## Gm45785 – Predicted gene 45785, Mus musculus [A0A1B0GT05]

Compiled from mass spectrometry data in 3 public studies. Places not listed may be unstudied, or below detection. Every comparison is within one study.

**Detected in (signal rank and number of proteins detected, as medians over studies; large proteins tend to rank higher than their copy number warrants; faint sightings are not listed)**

* hippocampus | #5700 of 8400 (1 study)
* thalamus | #6000 of 8800 (1 study)

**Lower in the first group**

* splenic CD23+ B cells from mice, purified and stimulated in vitro | TLR9 ligand added vs none, in wild-type B cells stimulated with anti-IgM and anti-CD40 | 1.5-fold (n=4)
* splenic CD23+ B cells from mice, purified and stimulated in vitro | TLR9 ligand added vs none, in Rock1 knockout B cells stimulated with anti-IgM and anti-CD40 | 1.3-fold (n=4)